Methyllysine

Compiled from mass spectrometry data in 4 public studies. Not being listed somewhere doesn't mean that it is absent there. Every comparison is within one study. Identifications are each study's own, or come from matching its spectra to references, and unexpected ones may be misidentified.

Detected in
feces (Homo sapiens): 2 studies
blood serum (Homo sapiens): 1 study
skin-derived cells (Homo sapiens): 1 study

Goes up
feces of adult humans | Crohn disease vs healthy controls | 3.7-fold (n=16)